## Small ribosomal subunit protein eS8A (RPS8A), Saccharomyces cerevisiae [P0CX39]

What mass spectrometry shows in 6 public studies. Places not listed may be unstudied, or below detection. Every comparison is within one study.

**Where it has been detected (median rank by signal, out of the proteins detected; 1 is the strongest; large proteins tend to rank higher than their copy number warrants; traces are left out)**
  yeast bread (Triticum aestivum with Saccharomyces cerevisiae) — #240 of 1400 (1 study)

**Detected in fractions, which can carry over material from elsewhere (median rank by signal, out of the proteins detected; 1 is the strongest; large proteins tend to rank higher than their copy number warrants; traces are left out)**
  cultured cells, carbonate-washed membranes — #27 of 2900 (1 study)
  cultured cells, ER membranes, Rtn1 immunoisolation — #49 of 2300 (1 study)
  cultured cells, crude membranes — #77 of 3500 (1 study)
  cultured cells, ER membranes, Elo3 immunoisolation — #75 of 2100 (1 study)
  cultured cells, chromatin — #110 of 4000 (1 study)

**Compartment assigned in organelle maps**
  ribosome — yeast cells

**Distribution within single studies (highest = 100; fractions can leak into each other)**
  fractions of cultured cells: carbonate-washed membranes 100, crude membranes 55, whole 32, ER membranes, Rtn1 immunoisolation 14

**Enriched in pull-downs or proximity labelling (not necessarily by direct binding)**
  TAP pull-downs from Saccharomyces cerevisiae BY4741 cells grown in YPD; Prp43-TAP pull-down vs untagged control pull-down: 8.4× (n=4)

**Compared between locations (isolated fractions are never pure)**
  Saccharomyces cerevisiae cells expressing Elo3 bait grown in SCD complete medium; Elo3-isolated ER membranes vs whole cell lysate: 2.8× higher (n=3)
  Saccharomyces cerevisiae cells expressing Rtn1 bait grown in SCD complete medium; Rtn1-isolated ER membranes vs whole cell lysate: 3.5× higher (n=3)